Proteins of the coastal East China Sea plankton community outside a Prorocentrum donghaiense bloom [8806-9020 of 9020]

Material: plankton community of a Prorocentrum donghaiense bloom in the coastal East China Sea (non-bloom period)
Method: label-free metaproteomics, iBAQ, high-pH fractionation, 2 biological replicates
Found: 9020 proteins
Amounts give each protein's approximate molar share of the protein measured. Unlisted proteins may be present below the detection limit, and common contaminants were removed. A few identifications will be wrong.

rank	gene_or_accession	protein	matched_species	share (ppm)
8806	CL17561.Contig1_All	1-408 42 1265 hypothetical protein AURANDRAFT_63745	Aureococcus anophagefferens	0.39
8807	Unigene416413_All	1-78 1 234 hypothetical protein GUITHDRAFT_84455	Guillardia theta	0.39
8808	CL23150.Contig3_All	1-572 106 1821 PREDICTED: serine/threonine-protein phosphatase 2A 65 kDa regulatory subunit A beta isoform	Eucalyptus grandis	0.39
8809	Unigene119066_All	1-604 213 2024 DEAD box helicase	Ectocarpus siliculosus	0.39
8810	CL20548.Contig2_All	1-639 128 2044 Leukotriene A-4 hydrolase	Auxenochlorella protothecoides	0.38
8811	Unigene491_All		Brassica napus	0.38
8812	CL8051.Contig2_All	1-482 120 1565 hypothetical protein EMIHUDRAFT_448009	Emiliania huxleyi	0.38
8813	CL61621.Contig1_All	1-2709 143 8269 predicted protein	Thalassiosira pseudonana	0.38
8814	Unigene161659_All	1-627 309 2189 predicted protein, partial	Ostreococcus lucimarinus	0.38
8815	CL1551.Contig4_All	1-462 183 1568 PREDICTED: pentatricopeptide repeat-containing protein At5g12100, mitochondrial-like	Vitis vinifera	0.38
8816	CL22253.Contig2_All	1-804 35 2446 aarF domain-containing protein kinase	Nannochloropsis gaditana	0.38
8817	CL8802.Contig5_All	1-296 119 1006 mitochondrial 2-oxoglutarate/malate translocator	Karlodinium veneficum	0.38
8818	CL49793.Contig2_All	1-569 81 1787 heat shock protein 90	Amphidinium carterae	0.38
8819	Unigene20707_All	1-524 385 1956 predicted protein	Hordeum vulgare	0.38
8820	Unigene123094_All	1-405 217 1431 aspartic proteinase	Triticum aestivum	0.38
8821	Unigene80429_All	1-732 157 2352 metalloprotease	Thalassiosira pseudonana	0.37
8822	CL67705.Contig1_All	1-697 3014 5104 PREDICTED: callose synthase 7-like	Oryza brachyantha	0.37
8823	Unigene59988_All	1-472 79 1494 hypothetical protein VOLCADRAFT_74602	Volvox carteri	0.37
8824	Unigene141255_All	1-466 311 1708 hypothetical protein EMIHUDRAFT_210706	Emiliania huxleyi	0.37
8825	CL21755.Contig2_All	1-515 76 1620 adenylosuccinate synthetase	Aphanomyces astaci	0.37
8826	CL16810.Contig1_All	1-450 372 1721 aminopeptidase	Emiliania huxleyi	0.37
8827	Unigene138636_All	1-347 457 1497 hypothetical protein CHLREDRAFT_186766	Chlamydomonas reinhardtii	0.37
8828	Unigene157516_All			0.37
8829	CL67595.Contig2_All	1-394 85 1266 hypothetical protein EMIHUDRAFT_116799	Emiliania huxleyi	0.37
8830	Unigene21202_All	1-631 36 1928 predicted protein	Phaeodactylum tricornutum	0.37
8831	Unigene87165_All	1-223 27 695 Sideroflexin	Emiliania huxleyi	0.37
8832	Unigene22124_All	1-760 27 2306 hypothetical protein GUITHDRAFT_78881, partial	Guillardia theta	0.36
8833	Unigene157400_All	1-284 62 913 chloroplast adenylate kinase	Heterocapsa triquetra	0.36
8834	CL12868.Contig3_All	1-340 56 1075 Ribokinase (ISS)	Ostreococcus tauri	0.36
8835	CL67009.Contig3_All	1-423 72 1340 hypothetical protein GUITHDRAFT_91943	Guillardia theta	0.36
8836	Unigene127264_All	1-273 75 893 predicted protein	Hordeum vulgare	0.35
8837	CL178.Contig3_All	1-2252 5 6760 dynein heavy chain	Ectocarpus siliculosus	0.35
8838	Unigene159004_All	1-872 105 2720 hypothetical protein H310_01577	Aphanomyces invadans	0.35
8839	Unigene63578_All	1-504 66 1577 predicted protein	Chlamydomonas reinhardtii	0.35
8840	CL33421.Contig1_All	1-1092 118 3393 PREDICTED: importin-5	Zea mays	0.35
8841	CL60073.Contig2_All	1-171 174 686 hypothetical protein GUITHDRAFT_143640	Guillardia theta	0.35
8842	CL64348.Contig2_All	1-404 88 1299 predicted protein	Micromonas pusilla	0.35
8843	Unigene84252_All	1-227 109 789 hypothetical protein EMIHUDRAFT_438850	Emiliania huxleyi	0.34
8844	CL41089.Contig1_All	1-527 107 1687 hypothetical protein EMIHUDRAFT_434113	Emiliania huxleyi	0.34
8845	CL2226.Contig9_All	1-659 169 2145 PREDICTED: LOW QUALITY PROTEIN: E3 ubiquitin-protein ligase UPL1	Solanum lycopersicum	0.34
8846	CL51934.Contig2_All	1-381 77 1219 predicted protein	Chlamydomonas reinhardtii	0.34
8847	CL30309.Contig4_All	1-812 62 2497 plastid transketolase	Euglena gracilis	0.34
8848	Unigene40514_All	1-585 111 1865 unnamed protein product	Blastocystis hominis	0.34
8849	CL4919.Contig2_All	1-502 8 1513 hypothetical protein EMIHUDRAFT_449161	Emiliania huxleyi	0.34
8850	CL56569.Contig1_All	1-429 249 1535 hypothetical protein GUITHDRAFT_73657	Guillardia theta	0.34
8851	Unigene81175_All	1-567 46 1746 hypothetical protein L916_11814	Phytophthora parasitica	0.34
8852	CL43839.Contig2_All	1-398 1040 2233 predicted protein	Phaeodactylum tricornutum	0.34
8853	Unigene56168_All	1-209 19 645 ribosomal protein L1p/L10e	Helicosporidium sp. ATCC 50920	0.33
8854	Unigene138309_All	1-441 1 1323 hypothetical protein SPRG_14927	Saprolegnia parasitica	0.33
8855	Unigene179543_All	1-1020 153 3212 hypothetical protein H257_04341	Aphanomyces astaci	0.33
8856	Unigene291970_All	1-307 29 949 mitochondrial ATP synthase F1 alpha subunit-like protein 1	Karlodinium veneficum	0.33
8857	CL52133.Contig1_All	1-591 674 2446 hypothetical protein F444_19513	Phytophthora parasitica	0.33
8858	CL35228.Contig2_All	1-447 133 1473 hypothetical protein EMIHUDRAFT_415154	Emiliania huxleyi	0.33
8859	Unigene219467_All			0.33
8860	CL35998.Contig2_All	1-384 279 1430 RME1, RME-1/EHD family ATPase with a C-terminal EH domain	Ectocarpus siliculosus	0.33
8861	Unigene353_All	1-227 10 690 peridinin chlorophyll-a binding protein apoprotein precursor	Symbiodinium sp. RKT-203	0.33
8862	CL42459.Contig1_All	1-184 56 607 unknown	Lotus japonicus	0.33
8863	Unigene162683_All	1-329 63 1049 hypothetical protein EMIHUDRAFT_223407	Emiliania huxleyi	0.32
8864	Unigene177320_All	1-644 34 1965 hypothetical protein VOLCADRAFT_80345	Volvox carteri	0.32
8865	CL64790.Contig2_All	1-556 239 1906 DEAD-domain-containing protein, partial	Coccomyxa subellipsoidea	0.32
8866	Unigene119756_All	1-347 184 1224 hypothetical protein H257_07351	Aphanomyces astaci	0.32
8867	CL59772.Contig2_All	1-512 344 1879 hypothetical protein F444_20916	Phytophthora parasitica	0.32
8868	Unigene52099_All	1-535 64 1668 mitochondrial ATPase, inner membrane	Thalassiosira pseudonana	0.32
8869	Unigene23636_All	1-462 1 1386 hypothetical protein CHLNCDRAFT_51884	Chlorella variabilis	0.32
8870	CL49468.Contig2_All			0.32
8871	CL53625.Contig2_All	1-473 194 1612 predicted protein	Micromonas pusilla	0.32
8872	Unigene179687_All	1-167 64 564 translation elongation factor P	Pfiesteria piscicida	0.32
8873	CL29342.Contig3_All	1-547 17 1657 aarF domain-containing protein kinase	Nannochloropsis gaditana	0.32
8874	Unigene81439_All	1-282 385 1230 hypothetical protein GUITHDRAFT_160105	Guillardia theta	0.31
8875	CL36374.Contig2_All	1-475 184 1608 hypothetical protein PHYSODRAFT_323948	Phytophthora sojae	0.31
8876	Unigene79756_All	1-584 103 1854 hypothetical protein SELMODRAFT_116690	Selaginella moellendorffii	0.31
8877	CL51895.Contig1_All	1-774 114 2435 ketopantoate hydroxymethyltransferase	Emiliania huxleyi	0.31
8878	Unigene480765_All	1-160 41 520 predicted protein	Thalassiosira pseudonana	0.31
8879	CL22093.Contig2_All	1-1172 173 3688 hypothetical protein EMIHUDRAFT_452377	Emiliania huxleyi	0.31
8880	CL60873.Contig1_All	1-970 779 3688 hypothetical protein AURANDRAFT_62658	Aureococcus anophagefferens	0.31
8881	Unigene61887_All	1-809 245 2671 hypothetical protein AURANDRAFT_28918, partial	Aureococcus anophagefferens	0.31
8882	CL37216.Contig1_All	1-449 801 2147 glutamyl-trna reductase	Nannochloropsis gaditana	0.31
8883	CL38411.Contig4_All	1-388 626 1789 PREDICTED: eukaryotic translation initiation factor isoform 4G-1	Brassica rapa	0.31
8884	Unigene176371_All	1-735 171 2375 PREDICTED: uncharacterized protein LOC104452153	Eucalyptus grandis	0.31
8885	Unigene157611_All	1-900 230 2929 hypothetical protein H257_07263	Aphanomyces astaci	0.3
8886	Unigene665_All	1-469 43 1449 predicted protein	Thalassiosira pseudonana	0.3
8887	Unigene137011_All	1-899 4 2700 predicted protein	Micromonas sp. RCC299	0.3
8888	Unigene98920_All	1-517 4 1554 hypothetical protein GUITHDRAFT_104469	Guillardia theta	0.3
8889	CL8381.Contig1_All	1-155 199 663 hypothetical protein GUITHDRAFT_164389	Guillardia theta	0.3
8890	CL6692.Contig3_All	1-931 159 2951 P3A, P type ATPase	Phaeodactylum tricornutum	0.3
8891	Unigene24963_All	1-267 128 928 hypothetical protein EUTSA_v10001515mg	Eutrema salsugineum	0.3
8892	CL36573.Contig1_All	1-576 75 1802 hypothetical protein GUITHDRAFT_72625	Guillardia theta	0.3
8893	Unigene138035_All	1-624 3 1874 hypothetical protein GUITHDRAFT_72771	Guillardia theta	0.29
8894	CL45447.Contig6_All	1-1158 303 3776 predicted protein	Thalassiosira pseudonana	0.29
8895	Unigene100853_All	1-468 121 1524 hypothetical protein EMIHUDRAFT_60912	Emiliania huxleyi	0.29
8896	Unigene9779_All	1-280 70 909 Mitochondrial Carrier (MC) Family putative	Albugo laibachii	0.29
8897	CL16209.Contig2_All	1-1176 2 3529 hypothetical protein GUITHDRAFT_159505	Guillardia theta	0.29
8898	Unigene472634_All	1-164 3 494 predicted protein	Hordeum vulgare	0.29
8899	QSOX1	1-484 225 1676 Sulfhydryl oxidase 1	Oryza sativa	0.28
8900	CL17144.Contig4_All	1-1072 50 3265 hypothetical protein AURANDRAFT_62658	Aureococcus anophagefferens	0.28
8901	CL36561.Contig2_All			0.28
8902	Unigene26287_All	1-296 127 1014 hypothetical protein EMIHUDRAFT_631937	Emiliania huxleyi	0.28
8903	Unigene23296_All	1-1099 3 3299 hypothetical protein AURANDRAFT_52076	Aureococcus anophagefferens	0.28
8904	CL28309.Contig2_All	1-723 288 2456 tetratricopeptide repeat protein putative	Albugo laibachii	0.28
8905	Unigene1799_All	1-505 160 1674 hypothetical protein GUITHDRAFT_94821	Guillardia theta	0.28
8906	Unigene62404_All	1-486 123 1580 PREDICTED: adenylyl cyclase-associated protein 1-like	Cucumis sativus	0.27
8907	Unigene139492_All	1-665 832 2826 hypothetical protein GUITHDRAFT_137846	Guillardia theta	0.27
8908	CL48213.Contig1_All	1-602 32 1837 selenoprotein O	Micromonas sp. RCC299	0.27
8909	CL63508.Contig3_All			0.27
8910	CL57017.Contig1_All	1-489 112 1578 PREDICTED: beta-amylase-like	Brachypodium distachyon	0.27
8911	CL31393.Contig4_All	1-333 384 1382 hypothetical protein H310_04886	Aphanomyces invadans	0.27
8912	CL52067.Contig1_All	1-792 141 2516 glucosamine-6-phosphate deaminase	Nannochloropsis gaditana	0.26
8913	Unigene22685_All	1-633 364 2262 hypothetical protein THAOC_05173	Thalassiosira oceanica	0.26
8914	Unigene118955_All	1-458 3 1376 hypothetical protein EMIHUDRAFT_72578	Emiliania huxleyi	0.26
8915	CL67063.Contig1_All	1-1298 23 3916 DNA repair protein RAD50	Auxenochlorella protothecoides	0.26
8916	Unigene71662_All	1-633 635 2533 hypothetical protein EMIHUDRAFT_422478	Emiliania huxleyi	0.26
8917	Unigene118973_All	1-779 154 2490 hypothetical protein CHLREDRAFT_194611	Chlamydomonas reinhardtii	0.25
8918	CL38221.Contig3_All	1-482 597 2042 hypothetical protein EMIHUDRAFT_413815	Emiliania huxleyi	0.25
8919	CL40048.Contig2_All	1-800 9 2408 conserved unknown protein	Ectocarpus siliculosus	0.25
8920	Unigene137883_All	1-999 145 3141 hypothetical protein H257_06796	Aphanomyces astaci	0.25
8921	Unigene142753_All	1-232 56 751 14-3-3b protein	Amphidinium carterae	0.25
8922	CL60299.Contig2_All	1-1069 92 3298 metalloendopeptidase	Galdieria sulphuraria	0.25
8923	CL3683.Contig2_All			0.24
8924	CL40687.Contig1_All	1-279 134 970 hypothetical protein EMIHUDRAFT_107881	Emiliania huxleyi	0.24
8925	Unigene87698_All	1-414 16 1257 hypothetical protein CHLNCDRAFT_143575	Chlorella variabilis	0.24
8926	Unigene101831_All	1-501 9 1511 hypothetical protein AURANDRAFT_67977	Aureococcus anophagefferens	0.23
8927	Unigene448022_All	1-174 1 522 hypothetical protein THAOC_09487	Thalassiosira oceanica	0.23
8928	CL30309.Contig2_All	1-812 62 2497 plastid transketolase	Euglena gracilis	0.23
8929	Unigene156984_All	1-831 43 2535 PREDICTED: heat shock 70 kDa protein 15-like isoform X1	Nicotiana tomentosiformis	0.23
8930	CL13153.Contig2_All	1-799 192 2588 hypothetical protein COCSUDRAFT_48790	Coccomyxa subellipsoidea	0.23
8931	Unigene159088_All	1-528 16 1599 PREDICTED: calcium-dependent protein kinase 20-like	Fragaria vesca	0.23
8932	Unigene49389_All	1-174 15 536 50S ribosomal protein L18Ae	Saprolegnia diclina	0.23
8933	Unigene158144_All	1-317 551 1501 ribosome biogenesis gtp-binding protein	Nannochloropsis gaditana	0.22
8934	CL12404.Contig2_All	1-173 139 657 predicted protein	Micromonas sp. RCC299	0.22
8935	Unigene177508_All		Brassica napus	0.22
8936	Unigene182428_All	1-438 194 1507 hypothetical protein AURANDRAFT_66924	Aureococcus anophagefferens	0.22
8937	Unigene2894_All	1-413 58 1296 predicted protein	Thalassiosira pseudonana	0.22
8938	CL49839.Contig2_All	1-314 1 942 hypothetical protein PHYSODRAFT_255011	Phytophthora sojae	0.21
8939	Unigene99493_All	1-1065 245 3439 exportin1	Thalassiosira pseudonana	0.21
8940	CL64638.Contig1_All	1-537 5 1615 hypothetical protein PHYSODRAFT_350735	Phytophthora sojae	0.21
8941	Unigene137186_All	1-245 457 1191 hypothetical protein GUITHDRAFT_82246	Guillardia theta	0.21
8942	CL20210.Contig8_All	1-371 96 1208 hypothetical protein EMIHUDRAFT_421529	Emiliania huxleyi	0.21
8943	Unigene141912_All	1-179 6 542 hypothetical protein VOLCADRAFT_77019	Volvox carteri	0.21
8944	Unigene126581_All	1-480 103 1542 protein disulfide isomerase	Ectocarpus siliculosus	0.2
8945	Unigene61981_All	1-366 81 1178 aldo-keto oxidoreductase	Thalassiosira pseudonana	0.2
8946	CL68299.Contig1_All	1-609 180 2006 hypothetical protein GUITHDRAFT_118589	Guillardia theta	0.2
8947	CL67573.Contig1_All	1-249 1 747 nitrilase	Emiliania huxleyi	0.2
8948	CL3548.Contig18_All	1-582 129 1874 unnamed protein product	Blastocystis hominis	0.2
8949	Unigene84281_All	1-204 99 710 hypothetical protein EMIHUDRAFT_56546, partial	Emiliania huxleyi	0.2
8950	Unigene104133_All			0.2
8951	CL20701.Contig3_All	1-714 158 2299 PREDICTED: conserved oligomeric Golgi complex subunit 4	Nelumbo nucifera	0.2
8952	Unigene98638_All	1-405 43 1257 hypothetical protein GUITHDRAFT_159506	Guillardia theta	0.2
8953	Unigene62546_All	1-471 86 1498 hypothetical protein THAOC_24310	Thalassiosira oceanica	0.2
8954	CL17120.Contig3_All	1-462 829 2214 hypothetical protein F442_12762	Phytophthora parasitica	0.19
8955	CL15339.Contig8_All	1-318 55 1008 hypothetical protein THAOC_08069	Thalassiosira oceanica	0.19
8956	CL13118.Contig1_All	1-375 1 1125 PREDICTED: proliferation-associated protein 2G4 isoform X1	Pyrus x	0.19
8957	Unigene176677_All	1-844 223 2754 hypothetical protein EMIHUDRAFT_468751	Emiliania huxleyi	0.19
8958	CL42700.Contig4_All	1-393 3 1181 PREDICTED: citrate synthase, glyoxysomal	Prunus mume	0.19
8959	Unigene176272_All	1-582 136 1881 hypothetical protein AURANDRAFT_61097	Aureococcus anophagefferens	0.19
8960	Unigene97713_All	1-323 39 1007 hypothetical protein EMIHUDRAFT_62406	Emiliania huxleyi	0.18
8961	Unigene29491_All	1-516 38 1585 PREDICTED: prolycopene isomerase, chloroplastic	Solanum lycopersicum	0.18
8962	CL56250.Contig1_All	1-347 408 1448 chloroplast oxoglutarate/malate translocator	Heterocapsa triquetra	0.18
8963	CL68691.Contig3_All			0.18
8964	CL19121.Contig1_All	1-562 60 1745 importin alpha 1 subunit-like protein	Thalassiosira pseudonana	0.17
8965	CL8926.Contig2_All	1-555 128 1792 hypothetical protein SPRG_04750	Saprolegnia parasitica	0.17
8966	CL25194.Contig4_All	1-1092 3 3278 hypothetical protein GUITHDRAFT_159505	Guillardia theta	0.17
8967	Unigene98759_All	1-834 87 2588 unnamed protein product	Vitis vinifera	0.17
8968	CL1921.Contig1_All	1-416 36 1283 hypothetical protein THAOC_16407	Thalassiosira oceanica	0.17
8969	Unigene63971_All	1-431 246 1538 calcium-dependent protein	Nannochloropsis gaditana	0.16
8970	Unigene241623_All	1-180 360 899 arginine/serine-rich splicing factor4-like	Pfiesteria piscicida	0.16
8971	CL8605.Contig1_All	1-152 64 519 predicted protein	Hordeum vulgare	0.15
8972	CL52532.Contig2_All	1-293 300 1178 predicted protein	Hordeum vulgare	0.15
8973	Unigene1830_All	1-614 368 2209 hypothetical protein THAPSDRAFT_39696	Thalassiosira pseudonana	0.15
8974	Unigene138055_All	1-937 100 2910 PREDICTED: LOW QUALITY PROTEIN: probable glucan 1,3-alpha-glucosidase	Phoenix dactylifera	0.14
8975	Unigene2966_All	1-522 299 1864 hypothetical protein GUITHDRAFT_113109	Guillardia theta	0.14
8976	CL29478.Contig2_All	1-320 286 1245 hypothetical protein EMIHUDRAFT_104158	Emiliania huxleyi	0.14
8977	Unigene360054_All	1-180 3 542 Pyruvate:Ferredoxin (flavodoxin) Oxidoreductase (PFO)	Blastocystis hominis	0.14
8978	CL54730.Contig1_All	1-554 44 1705 hypothetical protein EMIHUDRAFT_108051	Emiliania huxleyi	0.14
8979	Unigene80383_All	1-399 348 1544 hypothetical protein THAOC_06901	Thalassiosira oceanica	0.13
8980	Unigene139530_All	1-913 223 2961 hypothetical protein EMIHUDRAFT_211646	Emiliania huxleyi	0.12
8981	CL195.Contig2_All			0.12
8982	Unigene48934_All	1-348 5 1048 hypothetical protein EMIHUDRAFT_213644	Emiliania huxleyi	0.12
8983	Unigene113510_All	1-535 40 1644 hypothetical protein THAOC_05554	Thalassiosira oceanica	0.12
8984	Unigene123245_All	1-230 391 1080 hypothetical protein EMIHUDRAFT_223722	Emiliania huxleyi	0.12
8985	Unigene161013_All	1-471 299 1711 ATP-dependent RNA helicase DBP2, putative	Chondrus crispus	0.12
8986	Unigene81208_All	1-891 178 2850 unnamed protein product	Vitis vinifera	0.12
8987	Unigene119768_All	1-456 243 1610 hypothetical protein SPRG_02197	Saprolegnia parasitica	0.12
8988	CL40184.Contig1_All	1-546 33 1670 hypothetical protein COCSUDRAFT_58521	Coccomyxa subellipsoidea	0.12
8989	CL21083.Contig1_All	1-428 2 1285 serine hydroxymethyltransferase	Cyanidioschyzon merolae	0.12
8990	Unigene997_All	1-694 24 2105 hypothetical protein GUITHDRAFT_84689	Guillardia theta	0.12
8991	Unigene98954_All	1-1269 288 4094 hypothetical protein GUITHDRAFT_89817	Guillardia theta	0.11
8992	CL206.Contig14_All	1-191 76 648 ribosomal protein S5	Karlodinium veneficum	0.11
8993	CL17586.Contig2_All	1-521 610 2172 hypothetical protein GUITHDRAFT_95279	Guillardia theta	0.11
8994	CL12434.Contig1_All	1-1051 289 3441 hypothetical protein THAOC_16856	Thalassiosira oceanica	0.11
8995	CL61252.Contig8_All	1-464 490 1881 chloroplast acetolactate synthase	Heterocapsa triquetra	0.11
8996	Unigene44707_All	1-658 194 2167 predicted protein	Micromonas pusilla	0.1
8997	CL36053.Contig2_All	1-692 106 2181 hypothetical protein EMIHUDRAFT_450620	Emiliania huxleyi	0.1
8998	Unigene459190_All	1-293 3 881 predicted protein	Hordeum vulgare	0.1
8999	CL37815.Contig1_All	1-608 36 1859 predicted protein	Thalassiosira pseudonana	0.098
9000	Unigene157469_All	1-555 1099 2763 Ribosomal L11 methyltransferase, PrmA	Ostreococcus tauri	0.098
9001	CL10197.Contig7_All			0.092
9002	Unigene81317_All	1-599 3 1799 glycoside hydrolase	Coccomyxa subellipsoidea	0.092
9003	Unigene84868_All	1-245 210 944 hypothetical protein AURANDRAFT_23960, partial	Aureococcus anophagefferens	0.086
9004	CL9826.Contig2_All	1-1237 62 3772 luciferase	Alexandrium affine	0.085
9005	Unigene2216_All	1-1052 80 3235 predicted protein	Micromonas pusilla	0.083
9006	CL29213.Contig4_All	1-410 247 1476 hypothetical protein JCGZ_03311	Jatropha curcas	0.082
9007	CL3978.Contig2_All	1-759 135 2411 hypothetical protein H310_06906	Aphanomyces invadans	0.081
9008	Unigene674880_All			0.077
9009	Unigene29522_All	1-634 1 1902 predicted protein	Micromonas pusilla	0.076
9010	CL3788.Contig4_All	1-1779 472 5808 hypothetical protein GUITHDRAFT_159505	Guillardia theta	0.075
9011	CL2696.Contig1_All	1-841 121 2643 hypothetical protein VOLCADRAFT_120276	Volvox carteri	0.072
9012	CL34631.Contig2_All	1-544 341 1972 hypothetical protein GUITHDRAFT_159401	Guillardia theta	0.069
9013	CL43873.Contig4_All	1-571 57 1769 phosphoribosylaminoimidazole carboxylase	Nannochloropsis gaditana	0.058
9014	Unigene140241_All	1-499 125 1621 hypothetical protein EMIHUDRAFT_193935	Emiliania huxleyi	0.056
9015	CL44098.Contig2_All	1-425 367 1641 hypothetical protein VOLCADRAFT_103294	Volvox carteri	0.055
9016	CL19119.Contig5_All			0.053
9017	Unigene445338_All	1-106 4 321 predicted protein	Thalassiosira pseudonana	0.049
9018	Unigene21942_All	1-620 131 1990 LCTP l-lactate permease	Phaeodactylum tricornutum	0.045
9019	Unigene24454_All	1-894 261 2942 hypothetical protein GUITHDRAFT_119564	Guillardia theta	0.034
9020	CL7337.Contig3_All	1-2621 3 7865 hypothetical protein H310_00980	Aphanomyces invadans	0.02